# CELE_T19A5.1 – TPR_REGION domain-containing protein, Caenorhabditis elegans [Q22554]

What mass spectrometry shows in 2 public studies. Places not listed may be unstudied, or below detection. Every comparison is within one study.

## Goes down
  whole L1 larvae of Caenorhabditis elegans (wild type N2); UV-B (60 mJ/cm2, 6 h) vs mock treatment: 2.1-fold (n=5)
  whole L1 larvae of Caenorhabditis elegans lin-52(n771) mutants; UV-B (60 mJ/cm2, 6 h) vs mock treatment: 1.8-fold (n=5)
  1-day-old adult Caenorhabditis elegans wild-type worms; cisplatin (300 ug/ml, 6 h) vs untreated: 1.4-fold (n=4)